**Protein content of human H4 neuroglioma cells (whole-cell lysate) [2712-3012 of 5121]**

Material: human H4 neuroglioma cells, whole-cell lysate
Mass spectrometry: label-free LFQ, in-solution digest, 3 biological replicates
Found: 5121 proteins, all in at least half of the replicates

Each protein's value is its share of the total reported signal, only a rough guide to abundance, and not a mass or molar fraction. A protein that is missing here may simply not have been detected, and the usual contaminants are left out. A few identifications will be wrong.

ENSA; 21 ppm
HMGCL; 21 ppm
GYG1; 21 ppm
ARFGAP3; 21 ppm
DCP1A; 21 ppm
PAF1; 21 ppm
YAP1; 21 ppm
AKAP1; 21 ppm
NEDD4; 21 ppm
PYGL; 21 ppm
XAB2; 21 ppm
TEX10; 21 ppm
OXLD1; 21 ppm, seen in 2 of 3
UBE2S; 21 ppm, seen in 2 of 3
STAMBP; 21 ppm
CRELD2; 21 ppm, seen in 2 of 3
DPYSL5; 21 ppm
DIPK2A; 21 ppm
KIF20A; 21 ppm
SLC4A7; 21 ppm
BCS1L; 21 ppm
SYNJ2BP; 21 ppm, seen in 2 of 3
BROX; 21 ppm
RABEP2; 21 ppm
PDCD4; 21 ppm
UBXN6; 21 ppm
PCOLCE; 21 ppm
SPART; 21 ppm
PAPOLA; 21 ppm
ATG5; 21 ppm
POLR1F; 21 ppm
AP3S1; 21 ppm
GMPPB; 21 ppm
ASF1B; 21 ppm, seen in 2 of 3
HLA-C; 21 ppm
FAT1; 21 ppm
BAIAP2; 21 ppm
VWA8; 21 ppm
SLC12A4; 20 ppm, seen in 2 of 3
SAFB2; 20 ppm
NFS1; 20 ppm
ZNRD2; 20 ppm
MMAB; 20 ppm
EPHA4; 20 ppm
CAP2; 20 ppm
COA6; 20 ppm
SERPINB1; 20 ppm
PDCD2L; 20 ppm
TGFB1I1; 20 ppm, seen in 2 of 3
STXBP3; 20 ppm
SIL1; 20 ppm, seen in 2 of 3
TIMM10; 20 ppm
COMMD3; 20 ppm
FBLIM1; 20 ppm
PTK2; 20 ppm
TCIRG1; 20 ppm
TAX1BP3; 20 ppm
FAM120C; 20 ppm, seen in 2 of 3
CLTB; 20 ppm, seen in 2 of 3
CUL5; 20 ppm
DAGLB; 20 ppm
COMMD8; 20 ppm
GPKOW; 20 ppm
PTPRK; 20 ppm
S100A16; 20 ppm
RABGAP1; 20 ppm
TMEM131; 20 ppm
PITPNA; 20 ppm
PLCB3; 20 ppm
WIPI2; 20 ppm
ARFGAP1; 20 ppm
FOXRED1; 20 ppm
MDN1; 20 ppm, seen in 2 of 3
CNOT2; 20 ppm
EPS15; 20 ppm
RPL39P5/RPL39; 20 ppm, seen in 2 of 3
RAD23A; 20 ppm
MRPL55; 20 ppm
RTN3; 20 ppm
CCDC51; 20 ppm
TBK1; 20 ppm
IMP3; 20 ppm
KANK2; 20 ppm
SQOR; 20 ppm
OVCA2; 20 ppm
HDHD2; 20 ppm, seen in 2 of 3
SCAMP1; 20 ppm
MVK; 20 ppm
PPAN; 20 ppm
TANC1; 20 ppm
PPOX; 20 ppm
EXOC5; 20 ppm
DUS3L; 20 ppm, seen in 2 of 3
MORC3; 20 ppm, seen in 2 of 3
GNL3L; 20 ppm
UBL4A; 19 ppm
XPNPEP3; 19 ppm
SCAF8; 19 ppm
TIA1; 19 ppm
WDR62; 19 ppm, seen in 2 of 3
DCTN4; 19 ppm
UGT8; 19 ppm, seen in 2 of 3
NOL11; 19 ppm, seen in 2 of 3
PARP9; 19 ppm
PHACTR4; 19 ppm
APOO; 19 ppm
CALB2; 19 ppm, seen in 2 of 3
GNAI1; 19 ppm
NOL10; 19 ppm
TK1; 19 ppm, seen in 2 of 3
TELO2; 19 ppm, seen in 2 of 3
RHEB; 19 ppm, seen in 2 of 3
BET1L; 19 ppm, seen in 2 of 3
HSPA4L; 19 ppm
PALM2AKAP2; 19 ppm
EFHD2; 19 ppm
LSM12; 19 ppm
ADPRS; 19 ppm
POLR2G; 19 ppm, seen in 2 of 3
STARD3NL; 19 ppm
MPDU1; 19 ppm, seen in 2 of 3
GTF3C5; 19 ppm
EIF2B1; 19 ppm
LARP7; 19 ppm
GPX4; 19 ppm, seen in 2 of 3
TMUB1; 19 ppm
NFXL1; 19 ppm
CCDC12; 19 ppm
LRBA; 19 ppm
WDR55; 19 ppm
AGFG1; 19 ppm
NT5C; 19 ppm
SLC12A2; 19 ppm
GSDMD; 19 ppm
CDC42BPB; 19 ppm
EXOSC4; 19 ppm
ARF6; 19 ppm, seen in 2 of 3
TARS2; 19 ppm
NELFE; 19 ppm
UTP15; 19 ppm, seen in 2 of 3
VPS28; 19 ppm
CDC27; 19 ppm, seen in 2 of 3
DPH5; 19 ppm
EDC3; 19 ppm, seen in 2 of 3
NDUFA6; 19 ppm, seen in 2 of 3
CCDC137; 19 ppm
SMG9; 19 ppm
ALAD; 19 ppm
GFM2; 19 ppm
PDE12; 19 ppm
FANCI; 19 ppm, seen in 2 of 3
POM121C/POM121; 19 ppm, seen in 2 of 3
SLK; 19 ppm
ARAP1; 19 ppm
FSTL1; 18 ppm
TOR3A; 18 ppm, seen in 2 of 3
UBQLN4; 18 ppm
BRCC3; 18 ppm
TJP2; 18 ppm
ADK; 18 ppm
DHX38; 18 ppm, seen in 2 of 3
RUNX3; 18 ppm
TOR1A; 18 ppm
POLRMT; 18 ppm, seen in 2 of 3
POGZ; 18 ppm
STAG1; 18 ppm
AASDHPPT; 18 ppm
TTC4; 18 ppm
RPTOR; 18 ppm
RNF20; 18 ppm
NKRF; 18 ppm
RIOX2; 18 ppm
CDKAL1; 18 ppm
GTF2E1; 18 ppm
PTPRJ; 18 ppm
CD55; 18 ppm
HERC1; 18 ppm, seen in 2 of 3
PRMT3; 18 ppm
PRKAG1; 18 ppm
AAGAB; 18 ppm, seen in 2 of 3
RING1; 18 ppm
HIBCH; 18 ppm
ISY1; 18 ppm
CD320; 18 ppm
NOA1; 18 ppm
IFITM3; 18 ppm
PIGG; 18 ppm
THOC3; 18 ppm, seen in 2 of 3
LYPLAL1; 18 ppm
VPS33B; 18 ppm
RDH14; 18 ppm
WDR5; 18 ppm
LMO7; 18 ppm
PCYOX1L; 18 ppm
POLR3A; 18 ppm
BPNT1; 18 ppm
PSMG3; 18 ppm, seen in 2 of 3
CIAPIN1; 18 ppm
C1orf50; 18 ppm
WDR74; 18 ppm
GOLGA4; 18 ppm
GET4; 18 ppm
COL5A2; 18 ppm, seen in 2 of 3
MTPAP; 17 ppm
AKAP13; 17 ppm
FRYL; 17 ppm
SEMA3C; 17 ppm
ANAPC5; 17 ppm, seen in 2 of 3
AKAP12; 17 ppm
THOC7; 17 ppm
IRF9; 17 ppm
MAK16; 17 ppm
ABCB1; 17 ppm, seen in 2 of 3
CMTR1; 17 ppm
KAT7; 17 ppm
HSPG2; 17 ppm
CEBPB; 17 ppm
ITCH; 17 ppm
NDC1; 17 ppm
GOLGA5; 17 ppm
WDR82; 17 ppm
APOOL; 17 ppm
NDUFB5; 17 ppm
FAM114A2; 17 ppm
PATL1; 17 ppm
ITPA; 17 ppm, seen in 2 of 3
MBD3; 17 ppm, seen in 2 of 3
WNT5A; 17 ppm
LSM14A; 17 ppm, seen in 2 of 3
EIF2B2; 17 ppm
DCTN3; 17 ppm, seen in 2 of 3
TTC1; 17 ppm
ACSF3; 17 ppm
WDHD1; 17 ppm
PTDSS1; 17 ppm, seen in 2 of 3
CD2BP2; 17 ppm
PPP4R1; 17 ppm, seen in 2 of 3
PCYT2; 17 ppm
UTRN; 17 ppm
CNOT11; 17 ppm, seen in 2 of 3
DR1; 17 ppm
ROCK2; 17 ppm
DNTTIP2; 17 ppm
PCID2; 17 ppm, seen in 2 of 3
NDUFA7; 17 ppm
LRWD1; 17 ppm
GTF2F2; 17 ppm, seen in 2 of 3
AFAP1; 17 ppm, seen in 2 of 3
B4GALT7; 17 ppm, seen in 2 of 3
TXNDC9; 17 ppm
STAT2; 17 ppm
MRPL16; 17 ppm
HDDC2; 17 ppm
RNF214; 17 ppm
MT-ND4; 17 ppm, seen in 2 of 3
HPS6; 17 ppm
DUSP12; 16 ppm
CLCN7; 16 ppm
DYNLT3; 16 ppm, seen in 2 of 3
GOLPH3; 16 ppm, seen in 2 of 3
DDX10; 16 ppm, seen in 2 of 3
WASHC3; 16 ppm
DCAF7; 16 ppm
IMP4; 16 ppm
UCHL3; 16 ppm
CDCA8; 16 ppm
CYP4F11; 16 ppm
VIRMA; 16 ppm, seen in 2 of 3
BRWD1; 16 ppm, seen in 2 of 3
ZNF316; 16 ppm, seen in 2 of 3
BIRC6; 16 ppm
WDR18; 16 ppm
PREPL; 16 ppm
IDI1; 16 ppm
LMAN2L; 16 ppm
CHMP4A; 16 ppm
RBX1; 16 ppm
NAPG; 16 ppm
MT-ND5; 16 ppm, seen in 2 of 3
THYN1; 16 ppm
SDF2; 16 ppm
MRPL21; 16 ppm
NELFA; 16 ppm
CASP4; 16 ppm
UBE4B; 16 ppm
CLGN; 16 ppm
VPS53; 16 ppm
MRPS18A; 16 ppm, seen in 2 of 3
WDR4; 16 ppm, seen in 2 of 3
NSD2; 16 ppm
AARSD1; 16 ppm
CDKN2C; 16 ppm
MICALL2; 16 ppm
UBR5; 16 ppm
LPCAT3; 16 ppm, seen in 2 of 3
CHMP5; 16 ppm
DHX8; 16 ppm
NGDN; 16 ppm
DRAP1; 16 ppm
TSSC4; 16 ppm
PPM1A; 16 ppm